Title: NCU07868 MIF4G domain-containing protein, Neurospora crassa

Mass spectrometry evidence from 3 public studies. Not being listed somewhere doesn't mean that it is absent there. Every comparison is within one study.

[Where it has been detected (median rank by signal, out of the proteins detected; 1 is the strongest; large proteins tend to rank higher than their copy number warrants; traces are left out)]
* mycelium — rank 59 of 3600 (1 study)
* conidia — rank 77 of 3600 (1 study)
* cultured cells — rank 170 of 3200 (2 studies, 43 to 290)